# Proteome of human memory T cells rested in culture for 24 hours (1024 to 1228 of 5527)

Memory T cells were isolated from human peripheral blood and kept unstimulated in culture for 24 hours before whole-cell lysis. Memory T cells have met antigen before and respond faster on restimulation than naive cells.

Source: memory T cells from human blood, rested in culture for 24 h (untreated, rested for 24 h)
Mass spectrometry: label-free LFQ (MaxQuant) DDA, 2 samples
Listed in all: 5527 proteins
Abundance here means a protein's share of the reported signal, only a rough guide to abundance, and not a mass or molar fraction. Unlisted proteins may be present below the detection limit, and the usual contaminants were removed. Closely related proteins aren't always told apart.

| rank | gene | name | amount (ppm) |
| --- | --- | --- | --- |
| 1024 | TXNRD1 | Thioredoxin reductase 1, cytoplasmic | 150 |
| 1025 | CHORDC1 | Cysteine and histidine-rich domain-containing protein 1 | 150 |
| 1026 | PPP6C | Serine/threonine-protein phosphatase 6 catalytic subunit | 150 |
| 1027 | RPS23 | Small ribosomal subunit protein uS12 | 150 |
| 1028 | DDX42 | ATP-dependent RNA helicase DDX42 | 150 |
| 1029 | HTATSF1 | 17S U2 SnRNP complex component HTATSF1 | 150 |
| 1030 | MGST3 | Glutathione S-transferase 3, mitochondrial | 140 |
| 1031 | NDUFV2 | NADH dehydrogenase [ubiquinone] flavoprotein 2, mitochondrial | 140 |
| 1032 | SMU1 | WD40 repeat-containing protein SMU1 | 140 |
| 1033 | EML3 | Echinoderm microtubule-associated protein-like 3 | 140 |
| 1034 | RASGRP2 | RAS guanyl-releasing protein 2 | 140 |
| 1035 | NDUFA5 | NADH dehydrogenase [ubiquinone] 1 alpha subcomplex subunit 5 | 140 |
| 1036 | STRAP | Serine-threonine kinase receptor-associated protein | 140 |
| 1037 | MTAP | S-methyl-5'-thioadenosine phosphorylase | 140 |
| 1038 | ACADM | Medium-chain specific acyl-CoA dehydrogenase, mitochondrial | 140 |
| 1039 | ATP6V1A | V-type proton ATPase catalytic subunit A | 140 |
| 1040 | SRP68 | Signal recognition particle subunit SRP68 | 140 |
| 1041 | RAB5C | Ras-related protein Rab-5C | 140 |
| 1042 | PAXX | Protein PAXX | 140 |
| 1043 | OAS3 | 2'-5'-oligoadenylate synthase 3 | 140 |
| 1044 | ACADS | Short-chain specific acyl-CoA dehydrogenase, mitochondrial | 140 |
| 1045 | EIF5 | Eukaryotic translation initiation factor 5 | 140 |
| 1046 | RSL1D1 | Ribosomal L1 domain-containing protein 1 | 140 |
| 1047 | MACF1 | Microtubule actin crosslinking factor 1 | 140 |
| 1048 | F2 | Prothrombin | 140 |
| 1049 | NAMPT | Nicotinamide phosphoribosyltransferase | 140 |
| 1050 | EPHX2 | Bifunctional epoxide hydrolase 2 | 140 |
| 1051 | ESYT2 | Extended synaptotagmin-2 | 140 |
| 1052 | SAFB | Scaffold attachment factor B1 | 140 |
| 1053 | PDCD10 | Programmed cell death protein 10 | 140 |
| 1054 | NCBP1 | Nuclear cap-binding protein subunit 1 | 140 |
| 1055 | UNC13D | Protein unc-13 homolog D | 140 |
| 1056 | FLOT1 | Flotillin-1 | 140 |
| 1057 | TXNL1 | Thioredoxin-like protein 1 | 140 |
| 1058 | DDX21 | Nucleolar RNA helicase 2 | 140 |
| 1059 | SLC25A5 | ADP/ATP translocase 2 | 140 |
| 1060 | TOP1 | DNA topoisomerase 1 | 140 |
| 1061 | ALDH6A1 | Methylmalonate-semialdehyde/malonate-semialdehyde dehydrogenase [acylating], mitochondrial | 140 |
| 1062 | PRPF6 | Pre-mRNA-processing factor 6 | 140 |
| 1063 | SH2D1A | SH2 domain-containing protein 1A | 140 |
| 1064 | MTREX | Exosome RNA helicase MTR4 | 140 |
| 1065 | GMPS | GMP synthase [glutamine-hydrolyzing] | 140 |
| 1066 | RPL38 | Large ribosomal subunit protein eL38 | 140 |
| 1067 | GPX4 | Phospholipid hydroperoxide glutathione peroxidase GPX4 | 140 |
| 1068 | CUL4B | Cullin-4B | 140 |
| 1069 | CDKN1B | Cyclin-dependent kinase inhibitor 1B | 140 |
| 1070 | TPP1 | Tripeptidyl-peptidase 1 | 140 |
| 1071 | GAR1 | H/ACA ribonucleoprotein complex subunit 1 | 140 |
| 1072 | IPO7 | Importin-7 | 140 |
| 1073 | TBCA | Tubulin-specific chaperone A | 140 |
| 1074 | GIMAP8 | GTPase IMAP family member 8 | 140 |
| 1075 | SON | Protein SON | 140 |
| 1076 | WIPF1 | WAS/WASL-interacting protein family member 1 | 140 |
| 1077 | RELA | Transcription factor p65 | 130 |
| 1078 | APOC3 | Apolipoprotein C-III | 130 |
| 1079 | CSNK2A1/CSNK2A3 | Casein kinase II subunit alpha | 130 |
| 1080 | LGALS3 | Galectin-3 | 130 |
| 1081 | DNAJA2 | DnaJ homolog subfamily A member 2 | 130 |
| 1082 | DCK | Deoxycytidine kinase | 130 |
| 1083 | COPE | Coatomer subunit epsilon | 130 |
| 1084 | CZIB | CXXC motif containing zinc binding protein | 130 |
| 1085 | SMARCA2 | SWI/SNF-related matrix-associated actin-dependent regulator of chromatin subfamily A member 2 | 130 |
| 1086 | LMAN2 | Vesicular integral-membrane protein VIP36 | 130 |
| 1087 | ATP6V1B2 | V-type proton ATPase subunit B, brain isoform | 130 |
| 1088 | BTF3L4 | Transcription factor BTF3 homolog 4 | 130 |
| 1089 | RPL35A | Large ribosomal subunit protein eL33 | 130 |
| 1090 | CDC5L | Cell division cycle 5-like protein | 130 |
| 1091 | GET3 | ATPase GET3 | 130 |
| 1092 | FLOT2 | Flotillin-2 | 130 |
| 1093 | HSP90AB2P | Putative heat shock protein HSP 90-beta 2 | 130 |
| 1094 | RIGI | Antiviral innate immune response receptor RIG-I | 130 |
| 1095 | RCC1 | Regulator of chromosome condensation | 130 |
| 1096 | FIS1 | Mitochondrial fission 1 protein | 130 |
| 1097 | GTF2I | General transcription factor II-I | 130 |
| 1098 | IGKC | Immunoglobulin kappa constant | 130 |
| 1099 | RPL34 | Large ribosomal subunit protein eL34 | 130 |
| 1100 | AK3 | GTP:AMP phosphotransferase AK3, mitochondrial | 130 |
| 1101 | SEC23A | Protein transport protein Sec23A | 130 |
| 1102 | STK38 | Serine/threonine-protein kinase 38 | 130 |
| 1103 | NUP214 | Nuclear pore complex protein Nup214 | 130 |
| 1104 | KPNA4 | Importin subunit alpha-3 | 130 |
| 1105 | NUP62 | Nuclear pore glycoprotein p62 | 130 |
| 1106 | HMGN2 | Non-histone chromosomal protein HMG-17 | 130 |
| 1107 | ROCK1 | Rho-associated protein kinase 1 | 130 |
| 1108 | CYB5B | Cytochrome b5 type B | 130 |
| 1109 | PTPN7 | Tyrosine-protein phosphatase non-receptor type 7 | 130 |
| 1110 | OAS2 | 2'-5'-oligoadenylate synthase 2 | 130 |
| 1111 | CHCHD3 | MICOS complex subunit MIC19 | 130 |
| 1112 | CD2AP | CD2-associated protein | 130 |
| 1113 | ENOPH1 | Enolase-phosphatase E1 | 130 |
| 1114 | ADPRS | ADP-ribosylhydrolase ARH3 | 130 |
| 1115 | KIF2A | Kinesin-like protein KIF2A | 130 |
| 1116 | QDPR | Dihydropteridine reductase | 130 |
| 1117 | UBQLN1 | Ubiquilin-1 | 130 |
| 1118 | PSPC1 | Paraspeckle component 1 | 130 |
| 1119 | ACADSB | Short/branched chain specific acyl-CoA dehydrogenase, mitochondrial | 130 |
| 1120 | SUPT6H | Transcription elongation factor SPT6 | 130 |
| 1121 | PRKACB | cAMP-dependent protein kinase catalytic subunit beta | 130 |
| 1122 | GLRX3 | Glutaredoxin-3 | 120 |
| 1123 | PURA | Transcriptional activator protein Pur-alpha | 120 |
| 1124 | EPPK1 | Epiplakin | 120 |
| 1125 | NUP133 | Nuclear pore complex protein Nup133 | 120 |
| 1126 | UQCRFS1/UQCRFS1P1 | Cytochrome b-c1 complex subunit Rieske, mitochondrial | 120 |
| 1127 | PITRM1 | Presequence protease, mitochondrial | 120 |
| 1128 | NUP50 | Nuclear pore complex protein Nup50 | 120 |
| 1129 | SF3A2 | Splicing factor 3A subunit 2 | 120 |
| 1130 | RBM12 | RNA-binding protein 12 | 120 |
| 1131 | COPS2 | COP9 signalosome complex subunit 2 | 120 |
| 1132 | MAP2K1 | Dual specificity mitogen-activated protein kinase kinase 1 | 120 |
| 1133 | XPO7 | Exportin-7 | 120 |
| 1134 | TMEM43 | Transmembrane protein 43 | 120 |
| 1135 | AHSA1 | Activator of 90 kDa heat shock protein ATPase homolog 1 | 120 |
| 1136 | NAXE | NAD(P)H-hydrate epimerase | 120 |
| 1137 | DYNC1LI1 | Cytoplasmic dynein 1 light intermediate chain 1 | 120 |
| 1138 | SMAP | Small acidic protein | 120 |
| 1139 | BPNT1 | 3'(2'),5'-bisphosphate nucleotidase 1 | 120 |
| 1140 | OGT | UDP-N-acetylglucosamine--peptide N-acetylglucosaminyltransferase 110 kDa subunit | 120 |
| 1141 | DIABLO | Diablo IAP-binding mitochondrial protein | 120 |
| 1142 | GRK2 | Beta-adrenergic receptor kinase 1 | 120 |
| 1143 | CSRP1 | Cysteine and glycine-rich protein 1 | 120 |
| 1144 | RPS26/RPS26P11 | Small ribosomal subunit protein eS26 | 120 |
| 1145 | NDUFB9 | NADH dehydrogenase [ubiquinone] 1 beta subcomplex subunit 9 | 120 |
| 1146 | TBL1XR1 | F-box-like/WD repeat-containing protein TBL1XR1 | 120 |
| 1147 | RMC1 | Regulator of MON1-CCZ1 complex | 120 |
| 1148 | RGS10 | Regulator of G-protein signaling 10 | 120 |
| 1149 | BAX | Apoptosis regulator BAX | 120 |
| 1150 | PDXK | Pyridoxal kinase | 120 |
| 1151 | FUBP3 | Far upstream element-binding protein 3 | 120 |
| 1152 | ITIH2 | Inter-alpha-trypsin inhibitor heavy chain H2 | 120 |
| 1153 | OVCA2 | Esterase OVCA2 | 120 |
| 1154 | PAFAH1B3 | Platelet-activating factor acetylhydrolase IB subunit alpha1 | 120 |
| 1155 | CUL3 | Cullin-3 | 120 |
| 1156 | HIBADH | 3-hydroxyisobutyrate dehydrogenase, mitochondrial | 120 |
| 1157 | PPP2R4 | Serine/threonine-protein phosphatase 2A activator | 120 |
| 1158 | HINT2 | Adenosine 5'-monophosphoramidase HINT2 | 120 |
| 1159 | TRA2A | Transformer-2 protein homolog alpha | 120 |
| 1160 | SHMT2 | Serine hydroxymethyltransferase, mitochondrial | 120 |
| 1161 | PREX1 | Phosphatidylinositol 3,4,5-trisphosphate-dependent Rac exchanger 1 protein | 120 |
| 1162 | TUBA1A | Tubulin alpha-1A chain | 120 |
| 1163 | NOSIP | Nitric oxide synthase-interacting protein | 120 |
| 1164 | BLMH | Bleomycin hydrolase | 120 |
| 1165 | ACTL6A | Actin-like protein 6A | 120 |
| 1166 | EDC4 | Enhancer of mRNA-decapping protein 4 | 120 |
| 1167 | RAB2A | Ras-related protein Rab-2A | 120 |
| 1168 | TRIM25 | E3 ubiquitin/ISG15 ligase TRIM25 | 120 |
| 1169 | MGMT | Methylated-DNA--protein-cysteine methyltransferase | 120 |
| 1170 | NDUFA9 | NADH dehydrogenase [ubiquinone] 1 alpha subcomplex subunit 9, mitochondrial | 120 |
| 1171 | RPL37A | Large ribosomal subunit protein eL43 | 120 |
| 1172 | KTN1 | Kinectin | 120 |
| 1173 | PTK2B | Protein-tyrosine kinase 2-beta | 120 |
| 1174 | TMED10 | Transmembrane emp24 domain-containing protein 10 | 120 |
| 1175 | ARHGAP30 | Rho GTPase-activating protein 30 | 120 |
| 1176 | DNAJA1 | DnaJ homolog subfamily A member 1 | 120 |
| 1177 | NFATC2 | Nuclear factor of activated T-cells, cytoplasmic 2 | 120 |
| 1178 | TIAL1 | Nucleolysin TIAR | 120 |
| 1179 | SNRPC | U1 small nuclear ribonucleoprotein C | 110 |
| 1180 | SNX6 | Sorting nexin-6 | 110 |
| 1181 | PPP1R18 | Phostensin | 110 |
| 1182 | PITPNB | Phosphatidylinositol transfer protein beta isoform | 110 |
| 1183 | PLCG1 | 1-phosphatidylinositol 4,5-bisphosphate phosphodiesterase gamma-1 | 110 |
| 1184 | ITGB1 | Integrin beta-1 | 110 |
| 1185 | TMCO4 | Transmembrane and coiled-coil domain-containing protein 4 | 110 |
| 1186 | TBCB | Tubulin-folding cofactor B | 110 |
| 1187 | SAR1A | Small COPII coat GTPase SAR1A | 110 |
| 1188 | FDPS | Farnesyl pyrophosphate synthase | 110 |
| 1189 | RTCA | RNA 3'-terminal phosphate cyclase | 110 |
| 1190 | GIT2 | ARF GTPase-activating protein GIT2 | 110 |
| 1191 | ARF6 | ADP-ribosylation factor 6 | 110 |
| 1192 | MBNL1 | Muscleblind-like protein 1 | 110 |
| 1193 | GIT1 | ARF GTPase-activating protein GIT1 | 110 |
| 1194 | CBR3 | Carbonyl reductase [NADPH] 3 | 110 |
| 1195 | IRAG2 | Inositol 1,4,5-triphosphate receptor associated 2 | 110 |
| 1196 | VAT1 | Synaptic vesicle membrane protein VAT-1 homolog | 110 |
| 1197 | RANBP3 | Ran-binding protein 3 | 110 |
| 1198 | NDUFA4 | Cytochrome c oxidase subunit NDUFA4 | 110 |
| 1199 | RAB10 | Ras-related protein Rab-10 | 110 |
| 1200 | S100A9 | Protein S100-A9 | 110 |
| 1201 | RPL29 | Large ribosomal subunit protein eL29 | 110 |
| 1202 | METAP1 | Methionine aminopeptidase 1 | 110 |
| 1203 | SNRPE | Small nuclear ribonucleoprotein E | 110 |
| 1204 | TERF2IP | Telomeric repeat-binding factor 2-interacting protein 1 | 110 |
| 1205 | IDH3G | Isocitrate dehydrogenase [NAD] subunit gamma, mitochondrial | 110 |
| 1206 | CHMP4B | Charged multivesicular body protein 4b | 110 |
| 1207 | IST1 | IST1 homolog | 110 |
| 1208 | TFAM | Transcription factor A, mitochondrial | 110 |
| 1209 | ALOX5AP | Arachidonate 5-lipoxygenase-activating protein | 110 |
| 1210 | SH3GLB2 | Endophilin-B2 | 110 |
| 1211 | AP1M1 | AP-1 complex subunit mu-1 | 110 |
| 1212 | ILKAP | Integrin-linked kinase-associated serine/threonine phosphatase 2C | 110 |
| 1213 | ZNF207 | BUB3-interacting and GLEBS motif-containing protein ZNF207 | 110 |
| 1214 | H1-4 | Histone H1.4 | 110 |
| 1215 | NMT1 | Glycylpeptide N-tetradecanoyltransferase 1 | 110 |
| 1216 | SF3B4 | Splicing factor 3B subunit 4 | 110 |
| 1217 | PSMD14 | 26S proteasome non-ATPase regulatory subunit 14 | 110 |
| 1218 | HNRNPLL | Heterogeneous nuclear ribonucleoprotein L-like | 110 |
| 1219 | TRNT1 | CCA tRNA nucleotidyltransferase 1, mitochondrial | 110 |
| 1220 | RBM4 | RNA-binding protein 4 | 110 |
| 1221 | TNFAIP8L2 | Tumor necrosis factor alpha-induced protein 8-like protein 2 | 110 |
| 1222 | FASN | Fatty acid synthase | 110 |
| 1223 | OSGEP | tRNA N6-adenosine threonylcarbamoyltransferase | 110 |
| 1224 | PPIH | Peptidyl-prolyl cis-trans isomerase H | 110 |
| 1225 | NAA15 | N-alpha-acetyltransferase 15, NatA auxiliary subunit | 110 |
| 1226 | UBA3 | NEDD8-activating enzyme E1 catalytic subunit | 110 |
| 1227 | RAE1 | mRNA export factor RAE1 | 110 |
| 1228 | ECHDC1 | Ethylmalonyl-CoA decarboxylase | 110 |